Title: 26S protease regulatory subunit 6A isoform X1 (prs6a) in Salmo salar [A0A1S3PSM1]

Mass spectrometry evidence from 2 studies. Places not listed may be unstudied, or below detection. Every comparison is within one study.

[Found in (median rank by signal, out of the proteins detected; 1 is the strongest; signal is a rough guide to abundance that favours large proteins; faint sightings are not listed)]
* pituitary gland [#290 of 9400 (1 study)]
* telencephalon [#410 of 9700 (1 study)]
* medulla oblongata [#500 of 9100 (1 study)]
* optic tectum [#520 of 9400 (1 study)]
* cerebellum [#520 of 9300 (1 study)]
* skin mucus [#530 of 860 (1 study)]